**Cysteine proteinase 1, mitochondrial (LAP3) in Saccharomyces cerevisiae**

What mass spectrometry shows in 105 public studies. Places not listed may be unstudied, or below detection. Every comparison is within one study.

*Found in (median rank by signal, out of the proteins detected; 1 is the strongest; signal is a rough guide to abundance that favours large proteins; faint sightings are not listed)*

* meiotic cells  no. 340 of 2600 (1 study)
* cultured cells  no. 530 of 2800 (89 studies, middle half 360 to 700)
* colonies  no. 610 of 2500 (1 study)

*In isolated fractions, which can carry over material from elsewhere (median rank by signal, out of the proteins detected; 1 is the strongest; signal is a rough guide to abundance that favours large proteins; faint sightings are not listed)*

* cultured cells, vacuolar membrane  no. 120 of 2600 (1 study)
* cultured cells, vacuoles  no. 97 of 1600 (4 studies, 84 to 250)
* cultured cells, mitochondria  no. 310 of 2700 (6 studies, 240 to 680)
* cultured cells, soluble fraction  no. 560 of 2700 (3 studies, 310 to 710)
* cultured cells, cytosol  no. 550 of 2600 (1 study)
* cultured cells, 3,000 g pellet  no. 710 of 3900 (1 study)
* cultured cells, 1,000 g pellet  no. 730 of 3900 (1 study)

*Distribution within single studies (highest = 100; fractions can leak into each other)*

* fractions of cultured cells: whole 100, crude membranes 22, carbonate-washed membranes 17, ER membranes, Rtn1 immunoisolation 7
* fractions of cultured cells: 100 kDa filter retentate 100, 50 kDa filter retentate 22, 30 kDa filter retentate 12
* fractions of cultured cells: 3,000 g pellet 100, 1,000 g pellet 87, cytosol 82, 6,000 g pellet 36, down to 78,000 g pellet 3

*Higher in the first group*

* ups1Δ vs wild type, in Saccharomyces cerevisiae cells grown in synthetic complete glucose medium: 1.6-fold (n=4)
* 37 °C for 60 min vs 25 °C, Hsf1-depleted Msn2/4-deleted cells, in Saccharomyces cerevisiae cells: 2.7-fold (n=3)
* Hsf1 depletion with Msn2/Msn4 deletion vs wild type, at 37 °C for 60 min, in Saccharomyces cerevisiae cells: 2.3-fold (n=3)
* 41°C for 4 h vs 25°C, in wild-type, in Saccharomyces cerevisiae BY4741 cells grown in YPD: 1.6-fold (n=3)
* 2 h glycerol at 37°C vs glucose, wild type, in Saccharomyces cerevisiae BY4741 cells: 1.8-fold (n=4)
* ethanol vs glucose as carbon source, wild type, in Saccharomyces cerevisiae cells: 3.4-fold (n=4)

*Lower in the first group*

* nitrogen limitation (C/N 30) vs carbon limitation, in Saccharomyces cerevisiae chemostat cultures at dilution rate 0.2 per hour: 2.1-fold (n=2)
* nitrogen limitation (C/N 50) vs carbon limitation, in Saccharomyces cerevisiae chemostat cultures at dilution rate 0.2 per hour: 3.4-fold (n=2)
* nitrogen limitation (C/N 115) vs carbon limitation, in Saccharomyces cerevisiae chemostat cultures at dilution rate 0.2 per hour: 4.4-fold (n=2)
* 0.45 mM H2O2 (15 min) vs untreated, monosome fraction, in sucrose gradient fractions of formaldehyde-crosslinked cytoplasmic extracts from Saccharomyces cerevisiae BY4741 cells: 3.6-fold (n=4)
* 10 mM 3-AT (15 min) vs untreated, monosome fraction, in sucrose gradient fractions of formaldehyde-crosslinked cytoplasmic extracts from Saccharomyces cerevisiae BY4741 cells: 4-fold (n=4)
* 2 h recovery vs YPE growth, wild type, in Saccharomyces cerevisiae cells: 1.7-fold (n=3)
* spe1 deletion vs wild type, both under 6 h nitrogen starvation, in Saccharomyces cerevisiae BY4741 yeast cells: 2.2-fold (n=4)
* PMR1 deletion vs wild type, in Saccharomyces cerevisiae cells grown on synthetic minimal glucose medium for 24 h: 1.3-fold (n=3)
* 37 °C vs 23 °C in wild type, in mitochondria isolated from Saccharomyces cerevisiae YPH499 cells: 2.1-fold (n=4)

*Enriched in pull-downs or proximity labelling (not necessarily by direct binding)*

* V5-Pdr3 pull-down vs untagged control, both under import stress, in anti-V5 pull-downs of V5-Pdr3 from W303 yeast cells vs anti-V5 pull-downs from W303 yeast cells (no V5 tag control): 2.6-fold (n=2)

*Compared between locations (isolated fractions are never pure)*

* Elo3-isolated ER membranes vs whole cell lysate, in Saccharomyces cerevisiae cells expressing Elo3 bait grown in SCD complete medium: 3.6-fold lower (n=3)
* Rtn1-isolated ER membranes vs whole cell lysate, in Saccharomyces cerevisiae cells expressing Rtn1 bait grown in SCD complete medium: 2.9-fold lower (n=3)